Prp6, Pre-mRNA-processing factor 6 in Drosophila melanogaster [Q9VVU6]

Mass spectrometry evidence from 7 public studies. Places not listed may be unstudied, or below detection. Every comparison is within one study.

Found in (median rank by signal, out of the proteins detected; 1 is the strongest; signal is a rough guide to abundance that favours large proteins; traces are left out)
  prepupa; #1600 of 6900 (1 study)
  larva; #2100 of 5100 (2 studies, 1900 to 2300)
  head; #2900 of 5100 (2 studies, 2500 to 3400)

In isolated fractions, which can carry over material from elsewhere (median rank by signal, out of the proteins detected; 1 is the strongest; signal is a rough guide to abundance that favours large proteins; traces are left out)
  embryo, nucleus; #390 of 3600 (1 study)
  Kc167 cells, nucleus; #890 of 3600 (1 study)
  S2 cells, lipid droplets; #1200 of 4100 (1 study)